== NCBP (Eukaryotic translation initiation factor NCBP) in Arabidopsis thaliana ==

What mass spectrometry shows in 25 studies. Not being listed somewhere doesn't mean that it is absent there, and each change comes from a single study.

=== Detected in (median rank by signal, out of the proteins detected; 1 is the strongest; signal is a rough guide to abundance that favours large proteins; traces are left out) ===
- shoot  no. 1600 of 5300 (2 studies, 960 to 2200)
- seed  no. 2400 of 7800 (1 study)
- root  no. 2200 of 6600 (5 studies, 880 to 3400)
- mature pollen  no. 1900 of 3700 (1 study)
- dry seed  no. 1700 of 2800 (1 study)
- seedling  no. 2600 of 5400 (8 studies, middle half 2100 to 2900)
- whole plant  no. 3400 of 7700 (2 studies, 3300 to 3500)
- cell suspension culture  no. 2900 of 4800 (1 study)

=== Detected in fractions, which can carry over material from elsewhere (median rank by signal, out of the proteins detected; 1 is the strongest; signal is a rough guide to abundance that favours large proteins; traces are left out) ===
- cell suspension culture, soluble fraction  no. 1700 of 6000 (1 study)

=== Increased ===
- Arabidopsis thaliana suspension cell cultures | phosphate vs phosphate-starved | 1.5x (n=4)

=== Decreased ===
- seeds of Arabidopsis thaliana accession Cvi-0 | imbibed (48 h) vs after-ripened seeds, monosomal fraction | 1.8x (n=3)
- whole seedlings of Arabidopsis thaliana Col-0 grown 3 days in the dark | 96 h white light vs 0 h (etiolated) | 1.8x (n=3)
- Arabidopsis thaliana Col-0 plants | carbon starvation vs control with carbon | 2.2x (n=4)
- Arabidopsis thaliana plants | carbon starvation vs control with carbon, in atg7 knockout | 1.8x (n=4)
- Arabidopsis thaliana plants | carbon starvation vs control with carbon, in atg8 nine-gene mutant | 1.8x (n=4)

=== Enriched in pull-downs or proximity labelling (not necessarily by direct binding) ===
- anti-GFP pull-downs from Arabidopsis thaliana seedlings | GFP-AGO1 pull-down vs Col-0 (no GFP) control pull-down, both after 1 h at 37°C | quantified only in GFP-AGO1 bait (n=4)
- streptavidin pull-downs of biotinylated proteins from 4-day-old Arabidopsis thaliana seedlings | PNET1-TurboID pull-down vs wild type | quantified only in PNET1-TurboID (n=2)
- streptavidin pull-downs of biotinylated proteins from Arabidopsis thaliana seedlings expressing TurboID | ERC1-TurboID pull-down vs TurboID alone | 2.2x (n=3)